== Gallus gallus PDHA1 Pyruvate dehydrogenase E1 component subunit alpha ==

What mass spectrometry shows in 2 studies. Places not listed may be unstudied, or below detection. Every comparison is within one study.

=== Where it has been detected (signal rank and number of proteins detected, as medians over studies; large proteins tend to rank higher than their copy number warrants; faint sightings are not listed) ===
DT40 cells — no. 360 of 6100 (1 study)
liver — no. 330 of 1200 (1 study)
skeletal muscle — no. 440 of 1000 (1 study)